== Cupriavidus metallidurans serC, Phosphoserine aminotransferase [Q1LQH5] ==

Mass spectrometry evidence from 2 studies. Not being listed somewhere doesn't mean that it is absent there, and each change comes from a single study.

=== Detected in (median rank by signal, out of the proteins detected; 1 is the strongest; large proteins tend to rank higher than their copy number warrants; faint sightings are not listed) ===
cultured cells | no. 470 of 1900 (2 studies, 270 to 670)

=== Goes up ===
Cupriavidus metallidurans CH34 cells in mineral water | copper (5 days) vs untreated | 2-fold (n=3)
Cupriavidus metallidurans CH34 cells in mineral water | copper ions (2 days) vs untreated | 4.2-fold (n=3)
Cupriavidus metallidurans CH34 cells in mineral water | copper ions (3 days) vs untreated | 3.9-fold (n=3)
Cupriavidus metallidurans CH34 cells in mineral water | copper ions (4 days) vs untreated | 4.8-fold (n=3)